Sus scrofa NFYC Nuclear transcription factor Y subunit gamma

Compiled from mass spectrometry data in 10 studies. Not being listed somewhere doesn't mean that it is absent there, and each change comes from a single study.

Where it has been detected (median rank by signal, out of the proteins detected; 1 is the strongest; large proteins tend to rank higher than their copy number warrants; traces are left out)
- pancreatic ductal organoids | no. 2300 of 8300 (1 study)
- peripheral blood mononuclear cells | no. 1500 of 2800 (1 study)
- longissimus dorsi muscle | no. 2300 of 5100 (1 study)
- pancreas | no. 2700 of 6500 (2 studies, 2500 to 2900)
- lung | no. 2900 of 6100 (1 study)
- liver | no. 2800 of 5600 (1 study)
- lung | no. 3000 of 4600 (1 study)
- right atrium | no. 3400 of 5200 (1 study)
- pituitary gland | no. 4000 of 6400 (1 study)

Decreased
- longissimus dorsi muscle of small-body Lijiang pigs | 6 months vs 0 months old, small-body Lijiang pigs | 2.3-fold (n=3)